**Lipids of kidney from sedentary adult female F344 rats (reversed-phase, negative ion mode)**

Whole kidneys were taken from six-month-old female Fischer 344 rats that served as sedentary controls in an eight-week treadmill endurance-training study. The controls were placed on a stationary treadmill on a similar schedule to the trained animals, but for a shorter fixed time each day. Lipids were extracted from powdered tissue with isopropanol and profiled by reversed-phase liquid chromatography–mass spectrometry in negative ion mode.

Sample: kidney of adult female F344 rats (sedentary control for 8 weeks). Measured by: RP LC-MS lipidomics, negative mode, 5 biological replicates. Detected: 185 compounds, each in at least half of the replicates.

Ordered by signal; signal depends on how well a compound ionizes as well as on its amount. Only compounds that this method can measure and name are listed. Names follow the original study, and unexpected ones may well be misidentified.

* PE 18:0_20:4
* SM 34:1;O2
* PE O-16:1/20:4
* PC 16:0_18:1
* PE O-18:1/20:4
* PE 16:0_20:4
* PC 18:0_20:4
* PE 16:0_22:5 or PE 18:1_20:4
* SM 42:1;O2
* SM 42:2;O2
* PC 16:0_18:2
* PC 16:0_16:0
* PE O-18:2/20:4 or PE O-16:1/22:5
* Cholesterol sulfate
* PC 18:0_18:2
* PI 18:0_20:4
* PG 16:0_18:1
* PC 16:0_20:1 or PC 18:0_18:1
* LPC 18:0
* PC 38:6
* PE 18:0_18:2
* PE 16:0_22:6
* PC 38:5
* Cer 42:1;O2
* SM 40:1;O2
* Cer 42:2;O2
* PE 16:0_18:2
* PC 18:1_18:2
* PE 18:1_18:2
* PC 18:2_20:4
* LPC 16:0
* PE O-38:7
* PE 16:0_18:1
* PE 18:2_20:4
* PE 18:0_18:1
* SM 42:3;O2
* PC 16:0_18:0
* PS 18:0_18:1
* PE O-16:2/18:0 or PE O-18:2/16:0
* PS 16:0_20:4
* PE O-16:1/22:4
* Cer 34:1;O2
* PC O-16:1/20:4
* PC 18:0_22:6
* PC 32:1
* PE 18:1_18:1
* PG 22:6/22:6
* SM 38:1;O2
* SM 40:2;O2
* PS O-20:3/20:4
* SM 36:1;O2
* PC 18:1_18:1
* PC 18:2/18:2
* PE O-18:3_20:4
* PE 18:0_22:4
* PE O-40:7
* PE O-36:4
* PE O-18:1/22:4
* ST 42:1;O3
* PC 20:4_20:4
* PE O-38:4
* CL 72:8
* PC 18:0_20:3
* PE 18:0_22:6
* PE 16:1_20:4
* PE O-18:3/18:1
* PE 18:0_20:5
* PE 18:0_20:3
* PS 18:0_18:2
* PI 18:0_18:2
* SM 40:0;O3
* PI 16:0_20:4
* CL 72:7
* Cer 40:1;O2
* PE 18:1_22:6 or PE 18:0_22:7
* PE O-17:1_20:4
* PE 17:0_20:4
* ST 41:1;O3
* PC O-16:0/20:4
* PE O-18:1_20:4
* PE O-18:1/18:2
* SM 34:0;O2
* PE O-16:1_18:2
* ST 40:1;O3
* PC 14:0_16:0
* PE O-40:8
* PC O-18:1/20:4
* PG 18:2_22:6
* PC 16:0_20:4
* PE P-20:0/20:4
* PC 18:0_22:5
* PC O-18:1/16:0
* Cer 42:0;O3
* PS 18:0_20:4
* PS 18:0_22:4
* PC 16:0_20:5
* LPE 18:0
* PE 20:0_20:4
* SM 44:1;O2
* PC 16:0_22:4
* PS 16:0_18:1
* PC 17:0_20:4
* LPC 20:4
* PC 16:1_20:4
* PE 18:2_22:6
* PE 18:2/18:2
* PG 18:1_22:6
* PE O-16:1/22:5
* PE 16:0_22:4
* PC 17:0_18:1
* PG 20:4_22:6
* CL 72:6
* PE 16:0_16:0
* Cer 40:2;O2
* PE O-18:2/18:1
* LPC 18:1
* CL 74:11
* FA 20:4
* PI 18:0_20:3
* LPE 16:0
* PS 18:1_20:4
* PE 16:0_20:5
* PC 18:1_22:6
* PI 18:1_20:4
* SM 43:1;O2
* HexCer 42:2;O2
* Cer 41:1;O2
* PC 20:4_22:6
* PS 18:0_22:5
* PE 19:0_20:4
* PE O-17:1/20:4
* FA 22:6
* PC O-20:5/20:4
* PE O-18:2/22:4
* PE O-18:1_16:0
* PC 18:1_20:1
* PS 18:0_20:3
* LPE 20:0
* Cer 36:1;O2
* PE 16:0_18:0
* Cer 44:1;O2
* PC 16:1_18:2
* PS 20:4_20:4
* PC 16:0_22:5
* PC 15:0_20:4
* PC 17:0_18:2
* CL 74:10
* SM 44:2;O2
* PC 20:0_20:4
* SM 36:2;O2
* PS 16:0_18:0
* PE 18:0_22:5
* PE 16:0_16:1
* PC 18:0/18:0
* SHexCer 42:1;O2
* PC 14:0_18:2
* PS 18:1_18:1
* SM 39:1;O2
* PG 18:2_18:2
* LPE 20:4
* PE 20:4_22:0
* ST 44:1;O2
* PS O-18:3/22:4
* PG 18:2_20:4
* PI 16:0_18:2
* PE 16:1_18:2
* PE O-16:1_20:4
* PC O-16:1_16:0
* PS 18:0_22:6
* PS O-20:3/22:4
* CL 74:9
* ST 42:2;O3
* HexCer 42:0;O3
* PC 14:0_20:4
* PG 18:0_18:2
* LPE O-15:0
* PE 38:1
* HexCer 40:1;O2
* PS 16:0_22:6
* CL 70:7
* PG 16:0_16:0
* PE O-18:0/22:4
* ST 41:1;O2
* PI 16:0_22:6
* PE 17:0_18:2

Arachidonate-containing phospholipids lead the list, including diacyl PE 18:0_20:4 and ether-linked PE species such as PE O-16:1/20:4 and PE O-18:1/20:4, which are likely plasmalogens. Sphingomyelins and ceramides with very long chains (SM 42:1;O2, Cer 42:1;O2) rank high, and cholesterol sulfate is also prominent. Negative-mode ionization favours some lipid classes over others, so ranks compare signal rather than amount across classes, and kidney tissue also contains some blood.